TG 18:1_18:1_20:4

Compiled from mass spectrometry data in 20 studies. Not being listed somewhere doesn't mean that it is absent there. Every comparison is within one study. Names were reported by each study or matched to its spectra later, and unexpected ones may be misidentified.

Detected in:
• blood plasma (Mus musculus)  2 studies
• liver (Mus musculus)  2 studies
• right ventricle (Ovis aries)  2 studies
• skeletal muscle (Danio rerio)  1 study
• whole body (Haemonchus contortus)  1 study
• 22Rv1 cells (Homo sapiens)  1 study
• bone (Homo sapiens)  1 study
• superior frontal grey matter (Homo sapiens)  1 study
• superior frontal white matter (Homo sapiens)  1 study
• superior parietal grey matter (Homo sapiens)  1 study
• superior parietal white matter (Homo sapiens)  1 study
• HCT116 spheroids (Homo sapiens)  1 study
• HT-29 spheroids (Homo sapiens)  1 study
• blood plasma (Homo sapiens)  1 study
• MIA PaCa-2 cells (Homo sapiens)  1 study
• PANC-1 cells (Homo sapiens)  1 study
• Hep3B cells (Homo sapiens)  1 study
• dorsolateral prefrontal cortex (Homo sapiens)  1 study
• heart (Mus musculus)  1 study
• lung (Mus musculus)  1 study
• lung (Mus musculus with Mycobacterium tuberculosis)  1 study
• inguinal adipose tissue (Mus musculus)  1 study
• perigonadal adipose tissue (Mus musculus)  1 study
• liver tumor (Mus musculus)  1 study
• pancreatic tumor cancer cells (Mus musculus)  1 study

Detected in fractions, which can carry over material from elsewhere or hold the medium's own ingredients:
• skeletal muscle, mitochondria (Mus musculus)  1 study

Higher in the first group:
• diabetic kidney disease vs healthy control, in blood plasma of adult human donors: 1.7× (n=15)
• hepatocyte-specific Fitm2 knockout vs floxed control, in liver of chow-fed mice: 1.5× (n=5)

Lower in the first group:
• severe transverse aortic constriction vs sham surgery, in hearts (ventricles) of adult male FVB/N mice: 2.6× (n=5)